**Os05g0176000 (Os05g0176000 protein) in Oryza sativa**

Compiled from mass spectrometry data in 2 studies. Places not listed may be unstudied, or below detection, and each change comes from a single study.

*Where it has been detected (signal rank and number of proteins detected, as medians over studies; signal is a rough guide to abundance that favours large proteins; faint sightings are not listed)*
shoot; no. 800 of 4300 (1 study)
shoot (Oryza sativa with Rhizoctonia solani); no. 860 of 4300 (1 study)
leaf; no. 5000 of 10000 (1 study)

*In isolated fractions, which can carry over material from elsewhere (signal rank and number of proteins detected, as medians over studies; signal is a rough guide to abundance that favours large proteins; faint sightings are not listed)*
shoot, extracellular vesicles; no. 490 of 3900 (1 study)
shoot, extracellular vesicles (Oryza sativa with Rhizoctonia solani); no. 520 of 3300 (1 study)